# PF14_0175 (Protein PF3D7_1417600) in Plasmodium falciparum [Q8ILR9]

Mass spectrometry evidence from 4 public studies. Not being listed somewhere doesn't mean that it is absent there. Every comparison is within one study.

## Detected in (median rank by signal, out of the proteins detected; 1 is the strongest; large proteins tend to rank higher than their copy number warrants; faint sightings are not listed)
  gametocytes [rank 1300 of 4300 (1 study)]
  cultured cells [rank 1500 of 3800 (2 studies, 310 to 2600)]
  asexual blood stage (Plasmodium falciparum with Homo sapiens) [rank 3200 of 5900 (1 study)]

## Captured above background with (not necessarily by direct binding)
  PHD2-GFP pull-down vs control beads [GFP-trap pull-downs from nuclear extract of mixed-stage asexual Plasmodium falciparum 3D7 parasites]: 4.2x (n=4)
  BDP1-GFP pull-down vs control beads [GFP-trap pull-downs from nuclear extract of mixed-stage asexual Plasmodium falciparum 3D7 parasites]: 4.9x (n=4)
  PF3D7_0306100-GFP pull-down vs control beads [GFP-trap pull-downs from nuclear extract of mixed-stage asexual Plasmodium falciparum 3D7 parasites]: 8.7x (n=4)
  PF3D7_1225200-GFP pull-down vs control beads [GFP-trap pull-downs from nuclear extract of mixed-stage asexual Plasmodium falciparum 3D7 parasites]: 4.5x (n=4)
  PF3D7_1451200-GFP pull-down vs control beads [GFP-trap pull-downs from nuclear extract of mixed-stage asexual Plasmodium falciparum 3D7 parasites]: 4.3x (n=4)